**Orc4, Origin recognition complex subunit 4 in Drosophila melanogaster**

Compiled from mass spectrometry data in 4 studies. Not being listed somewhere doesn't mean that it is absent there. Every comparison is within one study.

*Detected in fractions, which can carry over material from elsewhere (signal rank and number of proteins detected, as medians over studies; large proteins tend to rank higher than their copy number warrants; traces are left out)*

embryo, nuclear matrix: no. 240 of 1300 (1 study)
embryo, nucleus: no. 650 of 3600 (1 study)

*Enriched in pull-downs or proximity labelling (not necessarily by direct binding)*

ORC2-GFP pull-down vs Oregon R control pull-down, in anti-GFP pull-downs from embryos of Drosophila melanogaster: quantified only in ORC2-GFP (n=3)
hangover-GFP anti-GFP IP vs untagged control anti-GFP IP, in nuclear extracts of Drosophila S2 cells: 4.5× (n=3)